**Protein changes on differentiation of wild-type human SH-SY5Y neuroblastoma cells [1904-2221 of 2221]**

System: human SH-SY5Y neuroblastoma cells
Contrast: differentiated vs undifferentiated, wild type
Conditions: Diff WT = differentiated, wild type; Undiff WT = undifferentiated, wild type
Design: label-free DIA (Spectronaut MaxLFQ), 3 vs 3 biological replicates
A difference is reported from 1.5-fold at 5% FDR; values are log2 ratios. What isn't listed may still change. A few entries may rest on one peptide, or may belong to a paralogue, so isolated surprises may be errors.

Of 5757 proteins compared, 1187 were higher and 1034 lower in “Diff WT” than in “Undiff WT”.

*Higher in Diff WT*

| Symbol | Description | Log2 fold change | Consistent replicates | q |
| --- | --- | --- | --- | --- |
| LNPEP | Leucyl-cystinyl aminopeptidase | +0.7 | 3/3 | 0.0004 |
| ZCCHC8 | Zinc finger CCHC domain-containing protein 8 | +0.7 | 3/3 | 0.0004 |
| POR | NADPH--cytochrome P450 reductase | +0.7 | 3/3 | 3e-05 |
| TGIF2LX | Homeobox protein TGIF2LX | +0.7 | 3/3 | 2e-05 |
| EMC10 | ER membrane protein complex subunit 10 | +0.7 | 3/3 | 0.006 |
| SRP9 | Signal recognition particle 9 kDa protein | +0.7 | 3/3 | 6e-07 |
| ATOX1 | Copper transport protein ATOX1 | +0.7 | 3/3 | 5e-05 |
| FLAD1 | FAD synthase | +0.7 | 3/3 | 3e-05 |
| PSMB4 | Proteasome subunit beta type-4 | +0.7 | 3/3 | 3e-06 |
| PSMA6 | Proteasome subunit alpha type-6 | +0.7 | 3/3 | 1e-05 |
| COA3 | Cytochrome c oxidase assembly factor 3 homolog, mitochondrial | +0.7 | 3/3 | 0.0002 |
| HECTD3 | E3 ubiquitin-protein ligase HECTD3 | +0.7 | 3/3 | 0.008 |
| LSM6 | U6 snRNA-associated Sm-like protein LSm6 | +0.7 | 3/3 | 8e-06 |
| PEPD | Xaa-Pro dipeptidase | +0.7 | 3/3 | 7e-05 |
| HSPA13 | Heat shock 70 kDa protein 13 | +0.7 | 3/3 | 6e-05 |
| ZC3H7B | Zinc finger CCCH domain-containing protein 7B | +0.7 | 3/3 | 0.04 |
| HMGN3 | Isoform of Q15651, High mobility group nucleosome-binding domain-containing protein 3 | +0.7 | 3/3 | 0.0002 |
| PEX11B | Peroxisomal membrane protein 11B | +0.7 | 3/3 | 0.03 |
| CTBP1 | C-terminal-binding protein 1 | +0.7 | 3/3 | 2e-05 |
| SHD | SH2 domain-containing adapter protein D | +0.7 | 3/3 | 0.007 |
| FARS2 | Phenylalanine--tRNA ligase, mitochondrial | +0.7 | 3/3 | 0.005 |
| TBCB | Tubulin-folding cofactor B | +0.7 | 3/3 | 2e-06 |
| HMGN2 | Non-histone chromosomal protein HMG-17 | +0.7 | 3/3 | 9e-06 |
| CHD2 | Chromodomain-helicase-DNA-binding protein 2 | +0.7 | 3/3 | 5e-05 |
| UBL5 | Ubiquitin-like protein 5 | +0.7 | 3/3 | 0.006 |
| FYTTD1 | UAP56-interacting factor | +0.7 | 3/3 | 0.001 |
| CNOT11 | CCR4-NOT transcription complex subunit 11 | +0.7 | 3/3 | 0.01 |
| PSMA1 | Proteasome subunit alpha type-1 | +0.7 | 3/3 | 6e-06 |
| ITSN1 | Intersectin-1 | +0.7 | 3/3 | 0.0004 |
| ATG5 | Autophagy protein 5 | +0.7 | 3/3 | 0.004 |
| SRI | Sorcin | +0.7 | 3/3 | 4e-06 |
| KLC2 | Kinesin light chain 2 | +0.7 | 3/3 | 2e-06 |
| NFYC | Nuclear transcription factor Y subunit gamma | +0.7 | 3/3 | 0.001 |
| RASA1 | Ras GTPase-activating protein 1 | +0.7 | 3/3 | 0.0008 |
| PRRC2B | Protein PRRC2B | +0.7 | 3/3 | 0.009 |
| MVK | Mevalonate kinase | +0.7 | 3/3 | 0.008 |
| VPS33A | Vacuolar protein sorting-associated protein 33A | +0.7 | 3/3 | 0.002 |
| STX12 | Syntaxin-12 | +0.7 | 3/3 | 0.0001 |
| LYPLA2 | Acyl-protein thioesterase 2 | +0.7 | 3/3 | 1e-05 |
| PXDN | Peroxidasin homolog | +0.7 | 3/3 | 6e-05 |
| HIP1R | Huntingtin-interacting protein 1-related protein | +0.7 | 3/3 | 0.007 |
| SDF2L1 | Stromal cell-derived factor 2-like protein 1 | +0.7 | 3/3 | 0.0008 |
| PIKFYVE | 1-phosphatidylinositol 3-phosphate 5-kinase | +0.7 | 3/3 | 0.02 |
| SUGP2 | SURP and G-patch domain-containing protein 2 | +0.7 | 3/3 | 3e-06 |
| DUSP3 | Dual specificity protein phosphatase 3 | +0.7 | 3/3 | 4e-05 |
| NCS1 | Neuronal calcium sensor 1 | +0.7 | 3/3 | 0.0009 |
| PGRMC2 | Membrane-associated progesterone receptor component 2 | +0.7 | 3/3 | 0.0005 |
| LDB1 | LIM domain-binding protein 1 | +0.7 | 3/3 | 0.003 |
| TIPRL | TIP41-like protein | +0.7 | 3/3 | 6e-06 |
| CDKN2AIP | CDKN2A-interacting protein | +0.7 | 3/3 | 0.0001 |
| RPRD1B | Regulation of nuclear pre-mRNA domain-containing protein 1B | +0.7 | 3/3 | 4e-06 |
| UBFD1 | Ubiquitin domain-containing protein UBFD1 | +0.7 | 3/3 | 5e-05 |
| KIF13B | Kinesin-like protein KIF13B | +0.7 | 3/3 | 0.04 |
| CROCC | Rootletin | +0.7 | 3/3 | 0.01 |
| MCU | Calcium uniporter protein, mitochondrial | +0.7 | 3/3 | 0.005 |
| VAC14 | Protein VAC14 homolog | +0.7 | 3/3 | 3e-05 |
| ARHGEF7 | Isoform of Q14155, Rho guanine nucleotide exchange factor 7 | +0.7 | 3/3 | 6e-06 |
| VEZF1 | Vascular endothelial zinc finger 1 | +0.7 | 3/3 | 0.0002 |
| CDC42BPB | Serine/threonine-protein kinase MRCK beta | +0.7 | 3/3 | 1e-05 |
| SARM1 | NAD(+) hydrolase SARM1 | +0.7 | 3/3 | 1e-05 |
| GABARAPL2 | Gamma-aminobutyric acid receptor-associated protein-like 2 | +0.7 | 3/3 | 5e-05 |
| KIF14 | Kinesin-like protein KIF14 | +0.7 | 3/3 | 0.005 |
| ACP1 | Low molecular weight phosphotyrosine protein phosphatase | +0.7 | 3/3 | 6e-05 |
| DCAF7 | DDB1- and CUL4-associated factor 7 | +0.7 | 3/3 | 0.0002 |
| EXOC5 | Exocyst complex component 5 | +0.7 | 3/3 | 6e-05 |
| RABGAP1L | Isoform of Q5R372, Rab GTPase-activating protein 1-like | +0.7 | 3/3 | 0.001 |
| NPC1 | NPC intracellular cholesterol transporter 1 | +0.7 | 3/3 | 0.002 |
| DDA1 | DET1- and DDB1-associated protein 1 | +0.7 | 3/3 | 0.05 |
| SUPT7L | STAGA complex 65 subunit gamma | +0.7 | 3/3 | 0.002 |
| AKR1A1 | Aldo-keto reductase family 1 member A1 | +0.7 | 3/3 | 9e-06 |
| SNAP29 | Synaptosomal-associated protein 29 | +0.7 | 3/3 | 9e-05 |
| EIF2AK4 | eIF-2-alpha kinase GCN2 | +0.7 | 3/3 | 0.03 |
| CHMP1A | Charged multivesicular body protein 1a | +0.7 | 3/3 | 0.0002 |
| TBC1D9 | TBC1 domain family member 9 | +0.7 | 3/3 | 0.02 |
| MAB21L1 | Putative nucleotidyltransferase MAB21L1 | +0.7 | 3/3 | 0.003 |
| NKAP | NF-kappa-B-activating protein | +0.7 | 3/3 | 0.007 |
| TDP1 | Tyrosyl-DNA phosphodiesterase 1 | +0.7 | 3/3 | 0.004 |
| CNOT10 | CCR4-NOT transcription complex subunit 10 | +0.7 | 3/3 | 0.0006 |
| OCIAD2 | OCIA domain-containing protein 2 | +0.7 | 3/3 | 0.002 |
| CD276 | CD276 antigen | +0.7 | 3/3 | 0.02 |
| FAM76B | Protein FAM76B | +0.7 | 3/3 | 0.02 |
| THYN1 | Thymocyte nuclear protein 1 | +0.7 | 3/3 | 4e-05 |
| CBX1 | Chromobox protein homolog 1 | +0.7 | 3/3 | 0.003 |
| TXNDC17 | Thioredoxin domain-containing protein 17 | +0.7 | 3/3 | 4e-05 |
| RAB3D | Ras-related protein Rab-3D | +0.7 | 3/3 | 0.04 |
| STAM2 | Signal transducing adapter molecule 2 | +0.7 | 3/3 | 0.0008 |
| RAC1 | Ras-related C3 botulinum toxin substrate 1 | +0.7 | 3/3 | 3e-05 |
| SEPTIN6 | Septin-6 | +0.7 | 3/3 | 7e-06 |
| PSMD10 | 26S proteasome non-ATPase regulatory subunit 10 | +0.7 | 3/3 | 0.001 |
| EMC8 | ER membrane protein complex subunit 8 | +0.7 | 3/3 | 0.0004 |
| EPS15L1 | Epidermal growth factor receptor substrate 15-like 1 | +0.7 | 3/3 | 7e-06 |
| MICAL1 | [F-actin]-monooxygenase MICAL1 | +0.7 | 3/3 | 5e-05 |
| PEX5 | Peroxisomal targeting signal 1 receptor | +0.7 | 3/3 | 0.002 |
| ZFYVE19 | Abscission/NoCut checkpoint regulator | +0.7 | 3/3 | 0.02 |
| TOX4 | TOX high mobility group box family member 4 | +0.7 | 3/3 | 0.008 |
| ZPR1 | Zinc finger protein ZPR1 | +0.7 | 3/3 | 2e-05 |
| CYB5R3 | NADH-cytochrome b5 reductase 3 | +0.7 | 3/3 | 2e-05 |
| GOLGA3 | Golgin subfamily A member 3 | +0.7 | 3/3 | 0.002 |
| ARB2A | Cotranscriptional regulator ARB2A | +0.7 | 3/3 | 0.001 |
| SFSWAP | Splicing factor, suppressor of white-apricot homolog | +0.7 | 3/3 | 0.01 |
| TRIP12 | Isoform of Q14669, E3 ubiquitin-protein ligase | +0.7 | 3/3 | 0.0003 |
| IRF2BPL | Probable E3 ubiquitin-protein ligase IRF2BPL | +0.7 | 3/3 | 4e-05 |
| DECR1 | 2,4-dienoyl-CoA reductase [(3E)-enoyl-CoA-producing], mitochondrial | +0.7 | 3/3 | 1e-05 |
| LDAH | Lipid droplet-associated hydrolase | +0.6 | 3/3 | 0.005 |
| MAOA | Amine oxidase [flavin-containing] A | +0.6 | 3/3 | 0.0001 |
| SMG8 | Nonsense-mediated mRNA decay factor SMG8 | +0.6 | 3/3 | 0.006 |
| LZIC | Protein LZIC | +0.6 | 3/3 | 9e-06 |
| CYTH3 | Cytohesin-3 | +0.6 | 3/3 | 0.002 |
| RNF220 | E3 ubiquitin-protein ligase RNF220 | +0.6 | 3/3 | 0.03 |
| NCK2 | Cytoplasmic protein NCK2 | +0.6 | 3/3 | 0.0006 |
| ACAA1 | 3-ketoacyl-CoA thiolase, peroxisomal | +0.6 | 3/3 | 0.005 |
| FECH | Ferrochelatase, mitochondrial | +0.6 | 3/3 | 0.0003 |
| PLCB4 | Isoform of Q15147, 1-phosphatidylinositol 4,5-bisphosphate phosphodiesterase | +0.6 | 3/3 | 0.0005 |
| SCAMP3 | Secretory carrier-associated membrane protein 3 | +0.6 | 3/3 | 1e-05 |
| HEXB | Beta-hexosaminidase subunit beta | +0.6 | 3/3 | 3e-06 |
| EPN3 | Epsin-3 | +0.6 | 3/3 | 0.002 |
| CYRIB | CYFIP-related Rac1 interactor B | +0.6 | 3/3 | 1e-06 |
| GPR179 | Probable G-protein coupled receptor 179 | +0.6 | 3/3 | 0.0007 |
| BABAM1 | BRISC and BRCA1-A complex member 1 | +0.6 | 3/3 | 0.03 |
| FDXR | NADPH:adrenodoxin oxidoreductase, mitochondrial | +0.6 | 3/3 | 7e-05 |
| H6PD | GDH/6PGL endoplasmic bifunctional protein | +0.6 | 3/3 | 0.001 |
| PFN2 | Profilin-2 | +0.6 | 3/3 | 0.0004 |
| ANXA7 | Annexin A7 | +0.6 | 3/3 | 5e-06 |
| COX20 | Cytochrome c oxidase assembly protein COX20, mitochondrial | +0.6 | 3/3 | 0.005 |
| PIP4K2B | Phosphatidylinositol 5-phosphate 4-kinase type-2 beta | +0.6 | 3/3 | 0.002 |
| DVL2 | Segment polarity protein dishevelled homolog DVL-2 | +0.6 | 3/3 | 0.002 |
| NCBP3 | Nuclear cap-binding protein subunit 3 | +0.6 | 3/3 | 0.0003 |
| FNTB | Protein farnesyltransferase subunit beta | +0.6 | 3/3 | 0.0008 |
| RAB33B | Ras-related protein Rab-33B | +0.6 | 3/3 | 0.008 |
| GATC | Glutamyl-tRNA(Gln) amidotransferase subunit C, mitochondrial | +0.6 | 3/3 | 0.02 |
| RTN3 | Reticulon-3 | +0.6 | 3/3 | 4e-05 |
| METAP2 | Methionine aminopeptidase 2 | +0.6 | 3/3 | 0.0003 |
| PRKAB1 | 5'-AMP-activated protein kinase subunit beta-1 | +0.6 | 3/3 | 0.003 |
| FAM136A | Protein FAM136A | +0.6 | 3/3 | 0.0003 |
| PDE6D | Retinal rod rhodopsin-sensitive cGMP 3',5'-cyclic phosphodiesterase subunit delta | +0.6 | 3/3 | 0.0006 |
| QRICH1 | Transcriptional regulator QRICH1 | +0.6 | 3/3 | 0.003 |
| GFM2 | Ribosome-releasing factor 2, mitochondrial | +0.6 | 3/3 | 0.0009 |
| STX2 | Syntaxin-2 | +0.6 | 3/3 | 0.03 |
| BLVRB | Flavin reductase (NADPH) | +0.6 | 3/3 | 0.002 |
| TXNDC9 | Thioredoxin domain-containing protein 9 | +0.6 | 3/3 | 0.05 |
| EDC3 | Enhancer of mRNA-decapping protein 3 | +0.6 | 3/3 | 0.0001 |
| PPME1 | Protein phosphatase methylesterase 1 | +0.6 | 3/3 | 1e-05 |
| TTC28 | Tetratricopeptide repeat protein 28 | +0.6 | 3/3 | 0.005 |
| LSM4 | U6 snRNA-associated Sm-like protein LSm4 | +0.6 | 3/3 | 0.0001 |
| POGK | Pogo transposable element with KRAB domain | +0.6 | 3/3 | 0.004 |
| TBCEL | Tubulin-specific chaperone cofactor E-like protein | +0.6 | 3/3 | 0.0006 |
| MAP4 | Isoform of P27816, Microtubule-associated protein | +0.6 | 3/3 | 7e-06 |
| TRAPPC12 | Trafficking protein particle complex subunit 12 | +0.6 | 3/3 | 0.01 |
| FKBP3 | Peptidyl-prolyl cis-trans isomerase FKBP3 | +0.6 | 3/3 | 1e-05 |
| CRYZL1 | Quinone oxidoreductase-like protein 1 | +0.6 | 3/3 | 0.001 |
| GSTM2 | Glutathione S-transferase Mu 2 | +0.6 | 3/3 | 0.001 |
| LAMTOR1 | Ragulator complex protein LAMTOR1 | +0.6 | 3/3 | 3e-05 |
| ZRANB2 | Zinc finger Ran-binding domain-containing protein 2 | +0.6 | 3/3 | 0.01 |
| TCEAL4 | Transcription elongation factor A protein-like 4 | +0.6 | 3/3 | 0.02 |
| HINT2 | Adenosine 5'-monophosphoramidase HINT2 | +0.6 | 3/3 | 4e-05 |
| THUMPD1 | THUMP domain-containing protein 1 | +0.6 | 3/3 | 1e-05 |
| UQCRFS1 | Cytochrome b-c1 complex subunit Rieske, mitochondrial | +0.6 | 3/3 | 2e-05 |
| CCDC22 | Coiled-coil domain-containing protein 22 | +0.6 | 3/3 | 0.0004 |
| YIPF4 | Protein YIPF4 | +0.6 | 3/3 | 0.02 |
| LMF2 | Lipase maturation factor 2 | +0.6 | 3/3 | 0.01 |
| NUP210 | Nuclear pore membrane glycoprotein 210 | +0.6 | 3/3 | 3e-06 |
| ERLIN2 | Erlin-2 | +0.6 | 3/3 | 8e-06 |
| UBLCP1 | Ubiquitin-like domain-containing CTD phosphatase 1 | +0.6 | 3/3 | 0.0002 |
| RBM7 | RNA-binding protein 7 | +0.6 | 3/3 | 0.02 |
| STRN4 | Striatin-4 | +0.6 | 3/3 | 8e-05 |
| ERLEC1 | Endoplasmic reticulum lectin 1 | +0.6 | 3/3 | 0.002 |
| VPS33B | Vacuolar protein sorting-associated protein 33B | +0.6 | 3/3 | 0.0003 |
| ADH5 | Alcohol dehydrogenase class-3 | +0.6 | 3/3 | 2e-05 |
| HMGN1 | Non-histone chromosomal protein HMG-14 | +0.6 | 3/3 | 9e-06 |
| GSK3B | Glycogen synthase kinase-3 beta | +0.6 | 3/3 | 0.006 |
| TUBB6 | Tubulin beta-6 chain | +0.6 | 3/3 | 0.006 |
| CRTC2 | CREB-regulated transcription coactivator 2 | +0.6 | 3/3 | 0.008 |
| PIGT | GPI-anchor transamidase component PIGT | +0.6 | 3/3 | 0.03 |
| MOB4 | MOB-like protein phocein | +0.6 | 3/3 | 0.006 |
| UBE2D2 | Ubiquitin-conjugating enzyme E2 D2 | +0.6 | 3/3 | 0.001 |
| CTDP1 | RNA polymerase II subunit A C-terminal domain phosphatase | +0.6 | 3/3 | 0.03 |
| RAB5B | Ras-related protein Rab-5B | +0.6 | 3/3 | 0.0003 |
| AGO1 | Protein argonaute-1 | +0.6 | 3/3 | 0.003 |
| LANCL1 | Glutathione S-transferase LANCL1 | +0.6 | 3/3 | 0.0003 |
| AP2B1 | AP-2 complex subunit beta | +0.6 | 3/3 | 9e-06 |

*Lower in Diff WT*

| Gene | Protein name | Log2 fold change | Consistent replicates | q |
| --- | --- | --- | --- | --- |
| UBE2T | Ubiquitin-conjugating enzyme E2 T | -0.7 | 3/3 | 9e-05 |
| POLR2H | DNA-directed RNA polymerases I, II, and III subunit RPABC3 | -0.7 | 3/3 | 0.0001 |
| SEC23B | Protein transport protein Sec23B | -0.7 | 3/3 | 1e-05 |
| PABPC4 | Polyadenylate-binding protein 4 | -0.7 | 3/3 | 5e-05 |
| TRIM24 | Transcription intermediary factor 1-alpha | -0.7 | 3/3 | 0.0001 |
| DNAJA3 | DnaJ homolog subfamily A member 3, mitochondrial | -0.7 | 3/3 | 0.0001 |
| RPS6KA1 | Ribosomal protein S6 kinase alpha-1 | -0.7 | 3/3 | 0.02 |
| CHID1 | Chitinase domain-containing protein 1 | -0.7 | 3/3 | 0.001 |
| COA6 | Cytochrome c oxidase assembly factor 6 homolog | -0.7 | 3/3 | 0.0002 |
| EIF3CL/EIF3C | Eukaryotic translation initiation factor 3 subunit C-like protein | -0.7 | 3/3 | 3e-06 |
| FKBP11 | Peptidyl-prolyl cis-trans isomerase FKBP11 | -0.7 | 3/3 | 0.04 |
| SLC25A6 | ADP/ATP translocase 3 | -0.7 | 3/3 | 7e-06 |
| RCL1 | RNA 3'-terminal phosphate cyclase-like protein | -0.7 | 3/3 | 0.0001 |
| SPTBN1 | Spectrin beta chain, non-erythrocytic 1 | -0.7 | 3/3 | 9e-07 |
| RHOT2 | Mitochondrial Rho GTPase 2 | -0.7 | 3/3 | 6e-05 |
| SUMO1 | Small ubiquitin-related modifier 1 | -0.7 | 3/3 | 8e-05 |
| CCDC25 | Coiled-coil domain-containing protein 25 | -0.7 | 3/3 | 0.02 |
| NIFK | MKI67 FHA domain-interacting nucleolar phosphoprotein | -0.7 | 3/3 | 5e-05 |
| RPS3A | Small ribosomal subunit protein eS1 | -0.7 | 3/3 | 7e-06 |
| GEMIN6 | Gem-associated protein 6 | -0.7 | 3/3 | 0.002 |
| RPP30 | Ribonuclease P protein subunit p30 | -0.7 | 3/3 | 0.001 |
| BIRC6 | Dual E2 ubiquitin-conjugating enzyme/E3 ubiquitin-protein ligase BIRC6 | -0.7 | 3/3 | 0.004 |
| NUP155 | Nuclear pore complex protein Nup155 | -0.7 | 3/3 | 8e-06 |
| ACOT1 | Acyl-coenzyme A thioesterase 1 | -0.7 | 3/3 | 4e-05 |
| NPM3 | Nucleoplasmin-3 | -0.7 | 3/3 | 0.01 |
| DHX15 | ATP-dependent RNA helicase DHX15 | -0.7 | 3/3 | 3e-06 |
| FAM98A | Protein FAM98A | -0.7 | 3/3 | 0.005 |
| RPL38 | Large ribosomal subunit protein eL38 | -0.7 | 3/3 | 0.0003 |
| NCOR1 | Nuclear receptor corepressor 1 | -0.7 | 3/3 | 0.009 |
| STAT5B | Signal transducer and activator of transcription 5B | -0.7 | 3/3 | 0.01 |
| LSG1 | Large subunit GTPase 1 homolog | -0.7 | 3/3 | 0.0004 |
| IARS2 | Isoleucine--tRNA ligase, mitochondrial | -0.7 | 3/3 | 7e-06 |
| CLPX | ATP-dependent clpX-like chaperone, mitochondrial | -0.7 | 3/3 | 1e-05 |
| FEZ2 | Fasciculation and elongation protein zeta-2 | -0.7 | 3/3 | 0.05 |
| CUL1 | Cullin-1 | -0.7 | 3/3 | 3e-05 |
| MOB1A | MOB kinase activator 1A | -0.7 | 3/3 | 4e-05 |
| ARF3/ARF1 | ADP-ribosylation factor 3 | -0.7 | 3/3 | 0.0003 |
| TMED1 | Transmembrane emp24 domain-containing protein 1 | -0.7 | 3/3 | 0.007 |
| PRMT3 | Protein arginine N-methyltransferase 3 | -0.7 | 3/3 | 0.04 |
| RAB1B | Ras-related protein Rab-1B | -0.7 | 3/3 | 2e-05 |
| RPL10A | Large ribosomal subunit protein uL1 | -0.7 | 3/3 | 6e-06 |
| DCTPP1 | dCTP pyrophosphatase 1 | -0.7 | 3/3 | 0.004 |
| SQSTM1 | Sequestosome-1 | -0.6 | 3/3 | 0.003 |
| POP1 | Ribonucleases P/MRP protein subunit POP1 | -0.6 | 3/3 | 0.0004 |
| LMBR1L/LMBR1 | Protein LMBR1L | -0.6 | 3/3 | 0.04 |
| MRPL53 | Large ribosomal subunit protein mL53 | -0.6 | 3/3 | 0.002 |
| BRIX1 | Ribosome biogenesis protein BRX1 homolog | -0.6 | 3/3 | 0.0001 |
| LARS1 | Leucine--tRNA ligase, cytoplasmic | -0.6 | 3/3 | 2e-06 |
| ARPC2 | Actin-related protein 2/3 complex subunit 2 | -0.6 | 3/3 | 5e-05 |
| ARAP3 | Arf-GAP with Rho-GAP domain, ANK repeat and PH domain-containing protein 3 | -0.6 | 2/2 | 0.05 |
| TNKS1BP1 | 182 kDa tankyrase-1-binding protein | -0.6 | 3/3 | 3e-05 |
| DHX36 | ATP-dependent DNA/RNA helicase DHX36 | -0.6 | 3/3 | 1e-05 |
| FARSA | Phenylalanine--tRNA ligase alpha subunit | -0.6 | 3/3 | 8e-05 |
| PTK7 | Inactive tyrosine-protein kinase 7 | -0.6 | 3/3 | 3e-05 |
| SRPRB | Signal recognition particle receptor subunit beta | -0.6 | 3/3 | 2e-05 |
| KPNA2 | Importin subunit alpha-1 | -0.6 | 3/3 | 6e-06 |
| CFAP410 | Cilia- and flagella-associated protein 410 | -0.6 | 3/3 | 0.04 |
| GSPT1 | Eukaryotic peptide chain release factor GTP-binding subunit ERF3A | -0.6 | 3/3 | 2e-06 |
| SNRPD1 | Small nuclear ribonucleoprotein Sm D1 | -0.6 | 3/3 | 1e-05 |
| RPL6 | Large ribosomal subunit protein eL6 | -0.6 | 3/3 | 8e-05 |
| CCNB1 | G2/mitotic-specific cyclin-B1 | -0.6 | 2/2 | 0.02 |
| PABPC1 | Polyadenylate-binding protein 1 | -0.6 | 3/3 | 3e-06 |
| TMEM165 | Putative divalent cation/proton antiporter TMEM165 | -0.6 | 3/3 | 0.01 |
| PFKL | ATP-dependent 6-phosphofructokinase, liver type | -0.6 | 3/3 | 2e-05 |
| PNPT1 | Polyribonucleotide nucleotidyltransferase 1, mitochondrial | -0.6 | 3/3 | 4e-05 |
| RSL1D1 | Ribosomal L1 domain-containing protein 1 | -0.6 | 3/3 | 0.0001 |
| METTL2B | tRNA N(3)-cytidine methyltransferase METTL2B | -0.6 | 3/3 | 0.01 |
| BCKDHA | 2-oxoisovalerate dehydrogenase subunit alpha, mitochondrial | -0.6 | 3/3 | 0.0002 |
| KARS1 | Lysine--tRNA ligase | -0.6 | 3/3 | 2e-06 |
| RPL8 | Large ribosomal subunit protein uL2 | -0.6 | 3/3 | 5e-06 |
| NOLC1 | Nucleolar and coiled-body phosphoprotein 1 | -0.6 | 3/3 | 7e-06 |
| PEX1 | Peroxisomal ATPase PEX1 | -0.6 | 3/3 | 0.003 |
| MMGT1 | ER membrane protein complex subunit 5 | -0.6 | 3/3 | 0.04 |
| DDX20 | Probable ATP-dependent RNA helicase DDX20 | -0.6 | 3/3 | 0.0001 |
| GTPBP10 | GTP-binding protein 10 | -0.6 | 3/3 | 0.002 |
| RPL31 | Large ribosomal subunit protein eL31 | -0.6 | 3/3 | 0.0003 |
| HSP90AA1 | Heat shock protein HSP 90-alpha | -0.6 | 3/3 | 7e-06 |
| RRP15 | RRP15-like protein | -0.6 | 3/3 | 0.006 |
| NUP107 | Nuclear pore complex protein Nup107 | -0.6 | 3/3 | 8e-06 |
| ZNF598 | E3 ubiquitin-protein ligase ZNF598 | -0.6 | 3/3 | 0.002 |
| C1D | Nuclear nucleic acid-binding protein C1D | -0.6 | 2/2 | 0.02 |
| RAD21 | Double-strand-break repair protein rad21 homolog | -0.6 | 3/3 | 7e-05 |
| PSME3 | Proteasome activator complex subunit 3 | -0.6 | 3/3 | 3e-06 |
| FKBP1A | Peptidyl-prolyl cis-trans isomerase FKBP1A | -0.6 | 3/3 | 0.006 |
| ACADVL | Very long-chain specific acyl-CoA dehydrogenase, mitochondrial | -0.6 | 3/3 | 1e-05 |
| NARS1 | Asparagine--tRNA ligase, cytoplasmic | -0.6 | 3/3 | 2e-06 |
| PC | Pyruvate carboxylase, mitochondrial | -0.6 | 3/3 | 1e-05 |
| PPP3R1 | Calcineurin subunit B type 1 | -0.6 | 3/3 | 0.0002 |
| SOAT1 | Sterol O-acyltransferase 1 | -0.6 | 3/3 | 0.0009 |
| PDLIM7 | PDZ and LIM domain protein 7 | -0.6 | 3/3 | 2e-05 |
| HDAC1 | Histone deacetylase 1 | -0.6 | 3/3 | 0.003 |
| MGST2 | Microsomal glutathione S-transferase 2 | -0.6 | 3/3 | 0.0001 |
| TUBGCP3 | Gamma-tubulin complex component 3 | -0.6 | 3/3 | 0.0002 |
| AAMP | Angio-associated migratory cell protein | -0.6 | 3/3 | 0.001 |
| ERLIN1 | Erlin-1 | -0.6 | 3/3 | 0.0004 |
| HM13 | Signal peptide peptidase | -0.6 | 3/3 | 1e-05 |
| MAPK14 | Mitogen-activated protein kinase 14 | -0.6 | 3/3 | 0.01 |
| RANBP1 | Ran-specific GTPase-activating protein | -0.6 | 3/3 | 2e-06 |
| ATL3 | Atlastin-3 | -0.6 | 3/3 | 0.0002 |
| HNRNPF | Heterogeneous nuclear ribonucleoprotein F | -0.6 | 3/3 | 4e-06 |
| REXO2 | Oligoribonuclease, mitochondrial | -0.6 | 3/3 | 0.001 |
| KDM2A | Lysine-specific demethylase 2A | -0.6 | 3/3 | 0.04 |
| CCDC86 | Coiled-coil domain-containing protein 86 | -0.6 | 2/2 | 0.05 |
| WDR70 | WD repeat-containing protein 70 | -0.6 | 3/3 | 0.005 |
| RSL24D1 | Probable ribosome biogenesis protein RLP24 | -0.6 | 3/3 | 0.005 |
| DHX8 | ATP-dependent RNA helicase DHX8 | -0.6 | 3/3 | 7e-05 |
| PIGG | GPI ethanolamine phosphate transferase 2, catalytic subunit | -0.6 | 3/3 | 0.02 |
| GEMIN5 | Gem-associated protein 5 | -0.6 | 3/3 | 2e-05 |
| NOSIP | Nitric oxide synthase-interacting protein | -0.6 | 3/3 | 6e-05 |
| SACS | Sacsin | -0.6 | 3/3 | 0.0003 |
| EGLN1 | Egl nine homolog 1 | -0.6 | 3/3 | 0.0002 |
| ECPAS | Proteasome adapter and scaffold protein ECM29 | -0.6 | 3/3 | 0.0003 |
| STAT3 | Isoform of P40763, Signal transducer and activator of transcription | -0.6 | 3/3 | 0.0002 |
| COPS5 | COP9 signalosome complex subunit 5 | -0.6 | 3/3 | 0.0009 |
| PURB | Transcriptional regulator protein Pur-beta | -0.6 | 3/3 | 0.0002 |
| GOLIM4 | Golgi integral membrane protein 4 | -0.6 | 3/3 | 0.0005 |
| SNRPB/SNRPN | Small nuclear ribonucleoprotein-associated proteins B and B' | -0.6 | 3/3 | 0.001 |
| NEDD1 | Protein NEDD1 | -0.6 | 3/3 | 0.002 |
| ZNRD2 | Protein ZNRD2 | -0.6 | 3/3 | 0.001 |
| PDS5A | Sister chromatid cohesion protein PDS5 homolog A | -0.6 | 3/3 | 8e-06 |
| TMEM223 | Transmembrane protein 223 | -0.6 | 3/3 | 0.04 |
| ZWILCH | Protein zwilch homolog | -0.6 | 3/3 | 0.007 |
| ABCD3 | ATP-binding cassette sub-family D member 3 | -0.6 | 3/3 | 0.0002 |
| TMX3 | Protein disulfide-isomerase TMX3 | -0.6 | 3/3 | 0.0001 |
| PGAM1 | Phosphoglycerate mutase 1 | -0.6 | 3/3 | 2e-06 |
| MLLT11 | Protein AF1q | -0.6 | 3/3 | 0.002 |
| PRSS12 | Neurotrypsin | -0.6 | 3/3 | 0.03 |
| BROX | BRO1 domain-containing protein BROX | -0.6 | 3/3 | 0.0005 |
| POLE3 | DNA polymerase epsilon subunit 3 | -0.6 | 3/3 | 0.001 |
| DDOST | Dolichyl-diphosphooligosaccharide--protein glycosyltransferase 48 kDa subunit | -0.6 | 3/3 | 4e-06 |
| KIF21A | Kinesin-like protein KIF21A | -0.6 | 3/3 | 2e-05 |
| BAG2 | BAG family molecular chaperone regulator 2 | -0.6 | 3/3 | 0.0009 |
| TMEM109 | Voltage-gated monoatomic cation channel TMEM109 | -0.6 | 3/3 | 0.0002 |
| AFG2A | ATPase family gene 2 protein homolog A | -0.6 | 3/3 | 0.0001 |
| TFAM | Transcription factor A, mitochondrial | -0.6 | 3/3 | 2e-05 |
| RPL7A | Large ribosomal subunit protein eL8 | -0.6 | 3/3 | 2e-06 |
| RPL36 | Large ribosomal subunit protein eL36 | -0.6 | 3/3 | 2e-05 |
| AFG2B | ATPase family gene 2 protein homolog B | -0.6 | 3/3 | 0.004 |